VIT_06s0004g05890, Neutral ceramidase in Vitis vinifera

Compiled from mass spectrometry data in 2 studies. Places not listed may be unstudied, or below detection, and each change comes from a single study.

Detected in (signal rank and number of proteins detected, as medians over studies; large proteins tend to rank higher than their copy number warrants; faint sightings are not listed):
leaf petiole  #570 of 3900 (1 study)
leaf petiole (Vitis vinifera with Grapevine red blotch virus)  #660 of 4000 (1 study)
young leaf  #1500 of 2400 (1 study)
young leaf (Vitis vinifera with Grapevine red blotch virus)  #1500 of 2400 (1 study)
leaf (Vitis vinifera with Grapevine red blotch virus)  #1500 of 2400 (1 study)

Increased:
berry mesocarp of Niagara Rosada grapevine | post-veraison vs pre-veraison | 1.6× (n=3)
berry mesocarp of Niagara Rosada grapevine | post-veraison vs veraison | 1.8× (n=3)